Title: UTP10 (U3 small nucleolar RNA-associated protein 10), Saccharomyces cerevisiae

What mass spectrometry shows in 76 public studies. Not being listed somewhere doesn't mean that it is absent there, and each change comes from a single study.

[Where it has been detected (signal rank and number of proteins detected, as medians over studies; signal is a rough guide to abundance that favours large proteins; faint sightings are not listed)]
- cultured cells: rank 880 of 3300 (68 studies, middle half 610 to 1400)
- meiotic cells: rank 1800 of 2600 (1 study)

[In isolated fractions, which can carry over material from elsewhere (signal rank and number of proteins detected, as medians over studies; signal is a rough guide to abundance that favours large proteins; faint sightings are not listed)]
- cultured cells, chromatin: rank 30 of 4300 (2 studies, 17 to 44)
- cultured cells, ribosomes: rank 86 of 1900 (1 study)
- cultured cells, pellet fraction (high molecular weight complexes): rank 78 of 830 (1 study)
- cultured cells, crude membranes: rank 170 of 3500 (1 study)
- cultured cells, carbonate-washed membranes: rank 180 of 2900 (1 study)
- cultured cells, 24,000 g pellet: rank 260 of 3400 (1 study)
- cultured cells, insoluble fraction: rank 280 of 3000 (2 studies, 210 to 340)
- cultured cells, 12,000 g pellet: rank 310 of 3600 (1 study)
- cultured cells, nucleus: rank 300 of 3400 (1 study)
- cultured cells, 78,000 g pellet: rank 280 of 2800 (1 study)
- cultured cells, 6,000 g pellet: rank 510 of 4000 (1 study)
- cultured cells, ER membranes, Rtn1 immunoisolation: rank 460 of 1600 (1 study)
- cultured cells, 1,000 g pellet: rank 780 of 3900 (1 study)
- cultured cells, 3,000 g pellet: rank 850 of 3900 (1 study)

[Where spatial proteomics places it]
- nucleus: yeast cells

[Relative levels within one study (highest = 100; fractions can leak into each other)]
- fractions of cultured cells: carbonate-washed membranes 100, crude membranes 96, ER membranes, Rtn1 immunoisolation 76, whole 56
- fractions of cultured cells: 24,000 g pellet 100, 12,000 g pellet 80, 78,000 g pellet 78, 6,000 g pellet 60, down to cytosol 10

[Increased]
- 0.45 mM H2O2 (15 min) vs untreated, monosome fraction, in sucrose gradient fractions of formaldehyde-crosslinked cytoplasmic extracts from Saccharomyces cerevisiae BY4741 cells: 2.3-fold (n=4)
- 30 min recovery vs YPE growth, wild type, in Saccharomyces cerevisiae cells: 1.6-fold (n=3)
- 2 h recovery vs YPE growth, wild type, in Saccharomyces cerevisiae cells: 2.2-fold (n=3)
- heat stress (39 C) vs unstressed, supernatant fraction, in high-speed sedimentation fractions of cross-linked lysate of Saccharomyces cerevisiae cells expressing Myc-tagged Tpk3: 1.9-fold (n=3)

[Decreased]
- tunicamycin (4 h) vs untreated, in wild-type Saccharomyces cerevisiae cells grown in SCD medium: 1.7-fold (n=4)
- 46 °C for 10 min vs 25 °C, in soluble fraction of Saccharomyces cerevisiae cultures: 5.6-fold (n=3)
- 46 °C for 30 min vs 25 °C, in soluble fraction of Saccharomyces cerevisiae cultures: 9.6-fold (n=3)
- nitrogen limitation (C/N 50) vs carbon limitation, in Saccharomyces cerevisiae chemostat cultures at dilution rate 0.2 per hour: 1.4-fold (n=2)
- Zeocin vs untreated, in wild-type cells, in chromatin fraction of alpha-factor G1-arrested Saccharomyces cerevisiae cells: 2.2-fold (n=3)
- 42 °C for 60 min vs 25 °C, Hsf1-depleted Msn2/4-deleted cells, in Saccharomyces cerevisiae cells: 1.8-fold (n=3)
- 37 °C for 60 min vs 25 °C, Hsf1-depleted Msn2/4-deleted cells, in Saccharomyces cerevisiae cells: 1.7-fold (n=3)
- 42 °C for 30 min vs 25 °C, Hsf1-depleted Msn2/4-deleted cells, in Saccharomyces cerevisiae anchor-away strain cells: 1.8-fold (n=3)
- Hsf1 depletion with Msn2/Msn4 deletion vs control strain, at 42 °C for 30 min, in Saccharomyces cerevisiae anchor-away strain cells: 1.6-fold (n=3)
- desiccated and rehydrated soluble fraction vs total lysate, in clarified lysate of Saccharomyces cerevisiae BY4742 cells from log-phase culture: 2.2-fold (n=3)
- 2 ug/ml tunicamycin (3 h) vs untreated, in whole-cell homogenate of Saccharomyces cerevisiae (strain SSY122) cells grown in SCD medium: 1.7-fold (n=3)
- ethanol vs glucose as carbon source, wild type, in Saccharomyces cerevisiae cells: 1.8-fold (n=4)

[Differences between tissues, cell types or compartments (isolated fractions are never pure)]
- pellet vs supernatant fraction, unstressed, in high-speed sedimentation fractions of cross-linked lysate of Saccharomyces cerevisiae cells expressing Myc-tagged Tpk3: 130-fold higher (n=3)
- Elo3-isolated ER membranes vs whole cell lysate, in Saccharomyces cerevisiae cells expressing Elo3 bait grown in SCD complete medium: 1.4-fold higher (n=3)

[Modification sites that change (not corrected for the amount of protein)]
- S452 phosphorylation (P42945): rapamycin for 1 h vs untreated, in npr1 deletion cells, in Saccharomyces cerevisiae cells grown in synthetic dextrose complete medium: 2.1-fold lower (n=3)